**mtnB, Methylthioribulose-1-phosphate dehydratase, Pseudomonas aeruginosa**

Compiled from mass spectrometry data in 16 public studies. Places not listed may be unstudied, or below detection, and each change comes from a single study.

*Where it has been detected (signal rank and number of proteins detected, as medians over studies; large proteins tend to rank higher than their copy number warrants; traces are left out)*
cultured cells — no. 1200 of 2800 (15 studies, middle half 940 to 1500)
cultured cells (Pseudomonas aeruginosa with Pseudomonas phage phiKZ) — no. 1700 of 3000 (2 studies, 1600 to 1800)
intracellular in epithelial cells (Pseudomonas aeruginosa with Homo sapiens) — no. 2500 of 4200 (1 study)

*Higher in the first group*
Pseudomonas aeruginosa UCBPP-PA14 cells in MOPS minimal medium | nutrient-replete growth vs 48 h nitrogen starvation | 1.6× (n=4)

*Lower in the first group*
Pseudomonas aeruginosa clinical isolate LESB58 grown in cation-adjusted Mueller-Hinton broth | carbenicillin (4 h) vs untreated 4 h control | 2× (n=4)